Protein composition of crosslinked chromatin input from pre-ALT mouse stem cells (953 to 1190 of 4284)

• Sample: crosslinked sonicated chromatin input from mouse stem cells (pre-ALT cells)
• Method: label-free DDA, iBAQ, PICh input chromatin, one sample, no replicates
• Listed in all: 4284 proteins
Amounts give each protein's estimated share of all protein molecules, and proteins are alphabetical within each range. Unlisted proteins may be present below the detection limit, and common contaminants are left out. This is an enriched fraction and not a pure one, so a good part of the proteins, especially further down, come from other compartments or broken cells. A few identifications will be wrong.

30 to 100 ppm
• Aamp, Angio-associated migratory cell protein [Q3TJ22]
• Abcf1, ATP-binding cassette sub-family F member 1 [Q6P542]; known location: cytoplasm and nucleus
• Acat1, Acetyl-CoA acetyltransferase, mitochondrial [Q8QZT1]; known location: mitochondrion
• Acat2, Acetyl-CoA acetyltransferase, cytosolic [Q8CAY6]; known location: cytoplasm and cytosol
• Acot13, Acyl-coenzyme A thioesterase 13 [Q9CQR4]; known location: cytoplasm and cytosol
• Acot9/Acot10, Acyl-coenzyme A thioesterase 9, mitochondrial [Q9R0X4]; known location: mitochondrion
• Actn1, Alpha-actinin-1 [Q7TPR4]; known location: cytoplasm and cytoskeleton
• Adi1, Acireductone dioxygenase [Q99JT9]; known location: cytoplasm and nucleus
• Aifm1, Apoptosis-inducing factor 1, mitochondrial [Q9Z0X1]; known location: mitochondrion and cytoplasm
• Akap12, A-kinase anchor protein 12 [Q9WTQ5]; known location: cytoplasm and cytoskeleton
• Alad, Delta-aminolevulinic acid dehydratase [P10518]; known location: cytoplasm and cytosol
• Aldh18a1, Delta-1-pyrroline-5-carboxylate synthase [Q9Z110]; known location: mitochondrion
• Aldh7a1, Alpha-aminoadipic semialdehyde dehydrogenase [Q9DBF1]; known location: cytoplasm and cytosol
• Arf6, ADP-ribosylation factor 6 [P62331]; known location: cytoplasm and cytosol
• Arl1, ADP-ribosylation factor-like protein 1 [P61211]; known location: Golgi and membrane
• Arl2, ADP-ribosylation factor-like protein 2 [Q9D0J4]; known location: mitochondrion and cytoplasm
• Arpc3, Actin-related protein 2/3 complex subunit 3 [Q9JM76]; known location: cytoplasm and cytoskeleton
• Arpc5, Actin-related protein 2/3 complex subunit 5 [Q9CPW4]; known location: cytoplasm and cytoskeleton
• Arpp19, cAMP-regulated phosphoprotein 19 [P56212]; known location: cytoplasm
• Asf1b, Histone chaperone ASF1B [Q9DAP7]; known location: nucleus and cytoplasm
• Aspscr1, Tether containing UBX domain for GLUT4 [Q8VBT9]; known location: endomembrane system and endoplasmic reticulum
• Atad3a, ATPase family AAA domain-containing protein 3A [Q925I1]; known location: mitochondrion
• Atp1b1, Sodium/potassium-transporting ATPase subunit beta-1 [P14094]; known location: cell membrane and apical cell membrane
• Atp5pd, ATP synthase peripheral stalk subunit d, mitochondrial [Q9DCX2]; known location: mitochondrion
• Atp6v1c1, V-type proton ATPase subunit C 1 [Q9Z1G3]; known location: cytoplasmic vesicle and secretory vesicle
• Atp6v1e1, V-type proton ATPase subunit E 1 [P50518]; known location: apical cell membrane and cytoplasmic vesicle
• Bckdha, 2-oxoisovalerate dehydrogenase subunit alpha, mitochondrial [P50136]; known location: mitochondrion
• Bclaf1, Bcl-2-associated transcription factor 1 [Q8K019]; known location: cytoplasm and nucleus
• Bola2, BolA-like protein 2 [Q8BGS2]; known location: cytoplasm and nucleus
• Brd2, Bromodomain-containing protein 2 [Q7JJ13]; known location: nucleus and chromosome
• Ca2, Carbonic anhydrase 2 [P00920]; known location: cytoplasm and cell membrane
• Calm3/Calm2/Calm1, Calmodulin-3 [P0DP28]; known location: cytoplasm and cytoskeleton
• Cap1, Adenylyl cyclase-associated protein 1 [P40124]; known location: cell membrane
• Carhsp1, Calcium-regulated heat stable protein 1 [Q9CR86]; known location: cytoplasm and p-body
• Cbfb, Core-binding factor subunit beta [Q08024]; known location: nucleus
• Cbx1, Chromobox protein homolog 1 [P83917]; known location: nucleus
• Ccdc124, Coiled-coil domain-containing protein 124 [Q9D8X2]; known location: cytoplasm and cytoskeleton
• Ccdc25, Coiled-coil domain-containing protein 25 [Q78PG9]; known location: cell membrane and endomembrane system
• Cdc73, Parafibromin [Q8JZM7]; known location: nucleus
• Cdk11b, Cyclin-dependent kinase 11B [P24788]
• Cfap20, Cilia- and flagella-associated protein 20 [Q8BTU1]; known location: nucleus and cytoplasm
• Chchd6, MICOS complex subunit Mic25 [Q91VN4]; known location: mitochondrion
• Chd4, Chromodomain-helicase-DNA-binding protein 4 [Q6PDQ2]; known location: nucleus and cytoplasm
• Clic4, Chloride intracellular channel protein 4 [Q9QYB1]; known location: cytoplasm and cytoskeleton
• Cltb, Clathrin light chain B [Q6IRU5]; known location: cytoplasmic vesicle membrane and membrane
• Cluh, Clustered mitochondria protein homolog [Q5SW19]; known location: cytoplasm and cytoplasmic granule
• Cmc1, COX assembly mitochondrial protein homolog [Q9CPZ8]; known location: mitochondrion
• Cnot1, CCR4-NOT transcription complex subunit 1 [Q6ZQ08]; known location: cytoplasm and p-body
• Cnot9, CCR4-NOT transcription complex subunit 9 [Q9JKY0]; known location: nucleus and cytoplasm
• Coa3, Cytochrome c oxidase assembly factor 3 homolog, mitochondrial [Q9D2R6]; known location: mitochondrion
• Copb1, Coatomer subunit beta [Q9JIF7]; known location: cytoplasm and Golgi
• Copb2, Coatomer subunit beta' [O55029]; known location: cytoplasm and cytosol
• Copg1, Coatomer subunit gamma-1 [Q9QZE5]; known location: cytoplasm and cytosol
• Cops6, COP9 signalosome complex subunit 6 [O88545]; known location: cytoplasm and nucleus
• Crlf3, Cytokine receptor-like factor 3 [Q9Z2L7]; known location: cytoplasm
• Csnk2b, Casein kinase II subunit beta [P67871]; known location: nucleus
• Cstb, Cystatin-B [Q62426]; known location: cytoplasm
• Ctsd, Cathepsin D [P18242]; known location: lysosome and melanosome
• Cyb5a, Cytochrome b5 [P56395]; known location: endoplasmic reticulum and microsome membrane
• Cyc1, Cytochrome c1, heme protein, mitochondrial [Q9D0M3]; known location: mitochondrion
• Dbnl, Drebrin-like protein [Q62418]; known location: cytoplasm and cytoskeleton
• Dcakd, Dephospho-CoA kinase domain-containing protein [Q8BHC4]
• Dctn2, Dynactin subunit 2 [Q99KJ8]; known location: cytoplasm and cytoskeleton
• Ddx18, ATP-dependent RNA helicase DDX18 [Q8K363]; known location: nucleus and nucleolus
• Ddx23, Probable ATP-dependent RNA helicase DDX23 [D3Z0M9]
• Ddx42, ATP-dependent RNA helicase DDX42 [Q810A7]; known location: cytoplasm and nucleus
• Dhrs7b, Dehydrogenase/reductase SDR family member 7B [Q99J47]; known location: endoplasmic reticulum
• Dis3, Exosome complex exonuclease RRP44 [Q9CSH3]; known location: cytoplasm and nucleus
• Dnaaf10, Dynein axonemal assembly factor 10 [Q8BGF3]; known location: dynein axonemal particle
• Dnajb6, DnaJ homolog subfamily B member 6 [O54946]; known location: cytoplasm and perinuclear region
• Drg1, Developmentally-regulated GTP-binding protein 1 [P32233]; known location: nucleus and cytoplasm
• Drg2, Developmentally-regulated GTP-binding protein 2 [Q9QXB9]; known location: nucleus and cytoplasm
• Dync1h1, Cytoplasmic dynein 1 heavy chain 1 [Q9JHU4]; known location: cytoplasm and cytoskeleton
• Edc4, Enhancer of mRNA-decapping protein 4 [Q3UJB9]; known location: cytoplasm and p-body
• Edf1, Endothelial differentiation-related factor 1 [Q9JMG1]; known location: cytoplasm and nucleus
• Eif2b1, Translation initiation factor eIF2B subunit alpha [Q99LC8]; known location: cytoplasm and cytosol
• Eif2b5, Translation initiation factor eIF2B subunit epsilon [Q8CHW4]; known location: cytoplasm and cytosol
• Eif4a2, Eukaryotic initiation factor 4A-II [P10630]
• Elp1, Elongator complex protein 1 [Q7TT37]; known location: cytoplasm and nucleus
• Elp2, Elongator complex protein 2 [Q91WG4]; known location: cytoplasm and nucleus
• Exosc4, Exosome complex component RRP41 [Q921I9]; known location: cytoplasm and nucleus
• Faf1, FAS-associated factor 1 [P54731]; known location: nucleus
• Fam32a, Protein FAM32A [Q9CR80]; known location: nucleus
• Fbxo22, F-box only protein 22 [Q78JE5]; known location: cytoplasm and myofibril
• Gar1, H/ACA ribonucleoprotein complex subunit 1 [Q9CY66]; known location: nucleus and nucleolus
• Gatd3, Glutamine amidotransferase-like class 1 domain-containing protein 3, mitochondrial [Q9D172]; known location: mitochondrion
• Gclm, Glutamate--cysteine ligase regulatory subunit [O09172]
• Gfus, GDP-L-fucose synthase [P23591]
• Gldc, Glycine dehydrogenase (decarboxylating), mitochondrial [Q91W43]; known location: mitochondrion
• Gnb1, Guanine nucleotide-binding protein G(I)/G(S)/G(T) subunit beta-1 [P62874]
• Gnpda1, Glucosamine-6-phosphate deaminase 1 [O88958]; known location: cytoplasm
• Gpd2, Glycerol-3-phosphate dehydrogenase, mitochondrial [Q64521]; known location: mitochondrion
• Gtf2e2, General transcription factor IIE subunit 2 [Q9D902]; known location: nucleus
• Gtf2f2, General transcription factor IIF subunit 2 [Q8R0A0]; known location: nucleus
• Guk1, Guanylate kinase [Q64520]; known location: photoreceptor inner segment and cytoplasm
• H1f10, H1.10 linker histone [A0A991ENW0]
• Hadh, Hydroxyacyl-coenzyme A dehydrogenase, mitochondrial [Q61425]; known location: mitochondrion and nucleus
• Hexim1, Protein HEXIM1 [Q8R409]; known location: nucleus and cytoplasm
• Hikeshi, Protein Hikeshi [Q9DD02]; known location: cytoplasm and cytosol
• Hmmr, Hyaluronan mediated motility receptor [Q00547]; known location: cell surface and cytoplasm
• Hnrnpa0, Heterogeneous nuclear ribonucleoprotein A0 [Q9CX86]; known location: nucleus
• Hnrnph3, Heterogeneous nuclear ribonucleoprotein H3 [D3Z3N4]
• Hsd17b10, 3-hydroxyacyl-CoA dehydrogenase type-2 [O08756]; known location: mitochondrion
• Hspa14, Heat shock 70 kDa protein 14 [Q99M31]; known location: cytoplasm and cytosol
• Hyou1, Hypoxia up-regulated protein 1 [Q9JKR6]; known location: endoplasmic reticulum
• Idi1, Isopentenyl-diphosphate Delta-isomerase 1 [P58044]; known location: peroxisome
• Impa1, Inositol monophosphatase 1 [O55023]; known location: cytoplasm
• Ipo4, Importin-4 [Q8VI75]; known location: cytoplasm and nucleus
• Iqgap1, Ras GTPase-activating-like protein IQGAP1 [Q9JKF1]; known location: cell membrane and nucleus
• Kif5b, Kinesin-1 heavy chain [Q61768]; known location: cytoplasm and cytoskeleton
• Lima1, LIM domain and actin-binding protein 1 [Q9ERG0]; known location: cytoplasm and cell junction
• Lonp1, Lon protease homolog, mitochondrial [Q8CGK3]; known location: mitochondrion
• Lrpap1, Alpha-2-macroglobulin receptor-associated protein [P55302]; known location: rough endoplasmic reticulum lumen and endoplasmic reticulum
• Lsm4, U6 snRNA-associated Sm-like protein LSm4 [Q9QXA5]; known location: nucleus
• Macroh2a1, Core histone macro-H2A.1 [Q9QZQ8]; known location: nucleus and chromosome
• Mat2b, Methionine adenosyltransferase 2 subunit beta [Q99LB6]
• Mbd3, Methyl-CpG-binding domain protein 3 [Q9Z2D8]; known location: nucleus and chromosome
• Mrpl18, Large ribosomal subunit protein uL18m [Q9CQL5]; known location: mitochondrion
• Mrps26, Small ribosomal subunit protein mS26 [Q80ZS3]; known location: mitochondrion
• Mrps30, Large ribosomal subunit protein mL65 [Q9D0G0]; known location: mitochondrion
• Mrps9, Small ribosomal subunit protein uS9m [Q9D7N3]; known location: mitochondrion
• Msto1, Protein misato homolog 1 [Q2YDW2]; known location: mitochondrion and cytoplasm
• Mt2, Metallothionein-2 [P02798]
• Mtx1, Metaxin-1 [P47802]; known location: mitochondrion
• Myg1, MYG1 exonuclease [Q9JK81]; known location: nucleus and nucleoplasm
• Myh10, Myosin-10 [Q61879]; known location: cell projection and lamellipodium
• Naa10, N-alpha-acetyltransferase 10 [Q9QY36]; known location: cytoplasm and nucleus
• Naa25, N-alpha-acetyltransferase 25, NatB auxiliary subunit [Q8BWZ3]; known location: cytoplasm
• Nae1, NEDD8-activating enzyme E1 regulatory subunit [Q8VBW6]; known location: cell membrane
• Nampt, Nicotinamide phosphoribosyltransferase [Q99KQ4]; known location: nucleus and cytoplasm
• Nat10, RNA cytidine acetyltransferase [Q8K224]; known location: nucleus and nucleolus
• Ndufa6, NADH dehydrogenase [ubiquinone] 1 alpha subcomplex subunit 6 [Q9CQZ5]; known location: mitochondrion
• Ndufa8, NADH dehydrogenase [ubiquinone] 1 alpha subcomplex subunit 8 [Q9DCJ5]; known location: mitochondrion
• Ndufs8, NADH dehydrogenase [ubiquinone] iron-sulfur protein 8, mitochondrial [Q8K3J1]; known location: mitochondrion
• Ndufv1, NADH dehydrogenase [ubiquinone] flavoprotein 1, mitochondrial [Q91YT0]; known location: mitochondrion
• Nfu1, NFU1 iron-sulfur cluster scaffold homolog, mitochondrial [Q9QZ23]; known location: mitochondrion and cytoplasm
• Nfyc, Nuclear transcription factor Y subunit gamma [P70353]; known location: nucleus
• Nhp2, H/ACA ribonucleoprotein complex subunit 2 [Q9CRB2]; known location: nucleus and nucleolus
• Nipsnap2, Protein NipSnap homolog 2 [O55126]; known location: mitochondrion and cytoplasm
• Nle1, Notchless protein homolog 1 [Q8VEJ4]; known location: nucleus and nucleolus
• Nmral1, NmrA-like family domain-containing protein 1 [Q8K2T1]; known location: cytoplasm and perinuclear region
• Nmt1, Glycylpeptide N-tetradecanoyltransferase 1 [O70310]; known location: cytoplasm and cytosol
• Nop2, 28S rRNA (cytosine-C(5))-methyltransferase [Q922K7]; known location: nucleus and nucleolus
• Nop58, Nucleolar protein 58 [Q6DFW4]; known location: nucleus and nucleolus
• Nras/Hras, GTPase NRas [P08556]; known location: cell membrane and Golgi
• Nub1, NEDD8 ultimate buster 1 [P54729]; known location: nucleus
• Nucks1, Nuclear ubiquitous casein and cyclin-dependent kinase substrate 1 [Q80XU3]; known location: nucleus and chromosome
• Numa1, Nuclear mitotic apparatus protein 1 [E9Q7G0]; known location: nucleus and nucleoplasm
• Nup155, Nuclear pore complex protein Nup155 [Q99P88]; known location: nucleus and nuclear pore complex
• Nup205, Nucleoporin 205 [B9EJ54]
• Nup37, Nucleoporin Nup37 [Q9CWU9]; known location: chromosome and centromere
• Nup50, Nuclear pore complex protein Nup50 [Q9JIH2]; known location: nucleus and nuclear pore complex
• Nup85, Nuclear pore complex protein Nup85 [Q8R480]; known location: nucleus and nuclear pore complex
• Oxa1l, Mitochondrial inner membrane protein OXA1L [Q8BGA9]; known location: mitochondrion
• Pacsin2, Protein kinase C and casein kinase substrate in neurons protein 2 [Q9WVE8]; known location: cytoplasm and cytoskeleton
• Pak1ip1, p21-activated protein kinase-interacting protein 1 [Q9DCE5]; known location: nucleus and nucleolus
• Pam16, Mitochondrial import inner membrane translocase subunit TIM16 [Q9CQV1]; known location: mitochondrion
• Pcmt1, Protein-L-isoaspartate(D-aspartate) O-methyltransferase [P23506]; known location: cytoplasm and cytosol
• Pdcd10, Programmed cell death protein 10 [Q8VE70]; known location: cytoplasm and Golgi
• Pelp1, Proline-, glutamic acid- and leucine-rich protein 1 [Q9DBD5]; known location: nucleus and nucleolus
• Pfkl, ATP-dependent 6-phosphofructokinase, liver type [P12382]; known location: cytoplasm
• Pipox, Peroxisomal sarcosine oxidase [Q9D826]; known location: peroxisome
• Plekhf1, Pleckstrin homology domain-containing family F member 1 [Q3TB82]; known location: nucleus and cytoplasm
• Plrg1, Pleiotropic regulator 1 [Q922V4]; known location: nucleus
• Pno1, RNA-binding protein PNO1 [Q9CPS7]; known location: nucleus and nucleolus
• Polr2b, DNA-directed RNA polymerase II subunit RPB2 [Q8CFI7]; known location: nucleus
• Ppil1, Peptidyl-prolyl cis-trans isomerase-like 1 [Q9D0W5]; known location: nucleus
• Ppp1cc, Serine/threonine-protein phosphatase PP1-gamma catalytic subunit [P63087]; known location: cytoplasm and nucleus
• Ppp2r1b, Serine/threonine-protein phosphatase 2A 65 kDa regulatory subunit A beta isoform [Q7TNP2]
• Praf2, PRA1 family protein 2 [Q9JIG8]; known location: endosome membrane
• Prdx3, Thioredoxin-dependent peroxide reductase, mitochondrial [P20108]; known location: mitochondrion and cytoplasm
• Prdx5, Peroxiredoxin-5, mitochondrial [P99029]; known location: mitochondrion and cytoplasm
• Psmd6, 26S proteasome non-ATPase regulatory subunit 6 [Q99JI4]
• Pum1, Pumilio homolog 1 [Q80U78]; known location: cytoplasm and p-body
• Pycr3, Pyrroline-5-carboxylate reductase 3 [Q9DCC4]; known location: cytoplasm
• Pym1, Partner of Y14 and mago [Q8CHP5]; known location: cytoplasm and nucleus
• Qtrt1, Queuine tRNA-ribosyltransferase catalytic subunit 1 [Q9JMA2]; known location: cytoplasm and mitochondrion
• Rab18, Ras-related protein Rab-18 [P35293]; known location: endoplasmic reticulum and Golgi
• Rab9a, Ras-related protein Rab-9A [Q9R0M6]; known location: cell membrane and endoplasmic reticulum
• Rad51, DNA repair protein RAD51 homolog 1 [Q08297]; known location: nucleus and cytoplasm
• Rbm12, RNA-binding protein 12 [Q8R4X3]; known location: nucleus
• Rbm12b2/Rbm12b1, RNA-binding protein 12B-B [Q66JV4]
• Rdx, Radixin [P26043]; known location: cell membrane and cytoplasm
• Rfc3, Replication factor C subunit 3 [Q8R323]; known location: nucleus
• Rrp9, U3 small nucleolar RNA-interacting protein 2 [Q91WM3]; known location: nucleus and nucleolus
• RtcA, RNA 3'-terminal phosphate cyclase [Q9D7H3]; known location: nucleus and nucleoplasm
• RTRAF, RNA transcription, translation and transport factor protein [Q9CQE8]; known location: nucleus and cytoplasm
• Sall4, Sal-like protein 4 [Q8BX22]; known location: cytoplasm and nucleus
• Sap18, Histone deacetylase complex subunit SAP18 [O55128]; known location: nucleus and cytoplasm
• Sap30, Histone deacetylase complex subunit SAP30 [O88574]; known location: nucleus
• Serpinb6, Serpin B6 [Q60854]; known location: cytoplasm
• Skic8, Superkiller complex protein 8 [Q9ERF3]; known location: nucleus and cytoplasm
• Slc25a1, Tricarboxylate transport protein, mitochondrial [Q8JZU2]; known location: mitochondrion
• Smc2, Structural maintenance of chromosomes protein 2 [Q8CG48]; known location: nucleus and cytoplasm
• Smtnl2, Smoothelin-like protein 2 [Q8CI12]
• Snf8, Vacuolar-sorting protein SNF8 [Q9CZ28]; known location: cytoplasm and endosome membrane
• Snrpb, Small nuclear ribonucleoprotein-associated protein B [P27048]; known location: cytoplasm and cytosol
• Snw1, SNW domain-containing protein 1 [Q9CSN1]; known location: nucleus
• Snx12, Sorting nexin-12 [O70493]; known location: membrane
• Srpk1, SRSF protein kinase 1 [O70551]; known location: cytoplasm and nucleus
• Srprb, Signal recognition particle receptor subunit beta [P47758]; known location: endoplasmic reticulum
• Srrm2, Serine/arginine repetitive matrix protein 2 [Q8BTI8]; known location: nucleus
• Srrt, Serrate RNA effector molecule homolog [Q99MR6]; known location: nucleus and nucleoplasm
• Srsf5, Serine/arginine-rich splicing factor 5 [O35326]; known location: nucleus
• Stx3, Syntaxin-3 [Q64704]; known location: membrane and photoreceptor inner segment
• Taf10, Transcription initiation factor TFIID subunit 10 [Q8K0H5]; known location: nucleus
• Tbcd, Tubulin-specific chaperone D [Q8BYA0]; known location: cell junction and tight junction
• Tcerg1, Transcription elongation regulator 1 [Q8CGF7]; known location: nucleus
• Tex10, Testis-expressed protein 10 [Q3URQ0]; known location: nucleus and nucleolus
• Thoc6, THO complex subunit 6 homolog [Q5U4D9]; known location: nucleus
• Thrap3, Thyroid hormone receptor-associated protein 3 [Q569Z6]; known location: nucleus and nucleoplasm
• Tmpo, Lamina-associated polypeptide 2, isoforms alpha/zeta [Q61033]; known location: nucleus and chromosome
• Tomm40, Mitochondrial import receptor subunit TOM40 homolog [Q9QYA2]; known location: mitochondrion
• Top1, DNA topoisomerase 1 [Q04750]; known location: nucleus and nucleolus
• Trappc5, Trafficking protein particle complex subunit 5 [Q9CQA1]; known location: Golgi and endoplasmic reticulum
• Trh, Pro-thyrotropin-releasing hormone [Q62361]; known location: secreted
• Trim25, E3 ubiquitin/ISG15 ligase TRIM25 [Q61510]; known location: cytoplasm and stress granule
• Ttn, Titin [A2ASS6]; known location: cytoplasm and nucleus
• Txlna, Alpha-taxilin [Q6PAM1]
• Txndc9, Thioredoxin domain-containing protein 9 [Q9CQ79]; known location: cytoplasm and nucleus
• U2surp, U2 snRNP-associated SURP motif-containing protein [Q6NV83]; known location: nucleus
• Uba3, NEDD8-activating enzyme E1 catalytic subunit [Q8C878]
• Ube2c, Ubiquitin-conjugating enzyme E2 C [Q9D1C1]
• Ube2l3, Ubiquitin-conjugating enzyme E2 L3 [P68037]; known location: nucleus and cytoplasm
• Ublcp1, Ubiquitin-like domain-containing CTD phosphatase 1 [Q8BGR9]; known location: nucleus
• Ubqln4, Ubiquilin-4 [Q99NB8]; known location: nucleus and cytoplasm
• Ubxn7, UBX domain-containing protein 7 [Q6P5G6]; known location: nucleus
• Uck2, Uridine-cytidine kinase 2 [Q99PM9]
• Uqcrb, Cytochrome b-c1 complex subunit 7 [Q9D855]; known location: mitochondrion
• Uqcrfs1, Cytochrome b-c1 complex subunit Rieske, mitochondrial [Q9CR68]; known location: mitochondrion
• Uqcrq, Cytochrome b-c1 complex subunit 8 [Q9CQ69]; known location: mitochondrion
• Usp10, Ubiquitin carboxyl-terminal hydrolase 10 [P52479]; known location: cytoplasm and nucleus
• Vps36, Vacuolar protein-sorting-associated protein 36 [Q91XD6]; known location: cytoplasm and endosome
• Wdr1, WD repeat-containing protein 1 [O88342]; known location: cytoplasm and cytoskeleton
• Xpnpep1, Xaa-Pro aminopeptidase 1 [Q6P1B1]; known location: cytoplasm and cytosol
• Xrcc6, X-ray repair cross-complementing protein 6 [P23475]; known location: nucleus and chromosome
• Znf48, Zinc finger protein 48 [Q3US17]; known location: nucleus
• Zpr1, Zinc finger protein ZPR1 [Q62384]; known location: nucleus and cytoplasm